Title: phoB, DNA-binding response regulator PhoB, Pseudomonas putida

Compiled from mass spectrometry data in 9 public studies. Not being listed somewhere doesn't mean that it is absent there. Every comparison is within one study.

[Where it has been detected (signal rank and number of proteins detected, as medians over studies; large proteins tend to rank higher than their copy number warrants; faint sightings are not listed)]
• cultured cells	#1200 of 2100 (7 studies, 910 to 1800)

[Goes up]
• 2-aminoethylphosphonate as sole phosphorus source vs low phosphate — membrane-enriched fraction of cultured Pseudomonas putida BIRD-1 ΔaepXVW mutant cells — 2× (n=3)

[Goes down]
• acetate vs glucose as carbon source — Pseudomonas putida KT2440 wild-type strain cultures — 3.1× (n=3)
• 48 h vs 8 h in deepwell plates — Pseudomonas putida KT2440 engineered strain 2595 — 1.6× (n=3)